## GLYMA_17G053800 (Nucleosome assembly protein), Glycine max

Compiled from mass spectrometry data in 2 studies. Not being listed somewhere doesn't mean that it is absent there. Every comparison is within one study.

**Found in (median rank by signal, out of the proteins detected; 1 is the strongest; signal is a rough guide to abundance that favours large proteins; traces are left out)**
root: rank 420 of 5500 (1 study)
tofu: rank 330 of 1300 (1 study)
tempeh (microbial community with Glycine max): rank 470 of 1100 (1 study)
miso (microbial community with Glycine max): rank 680 of 1200 (1 study)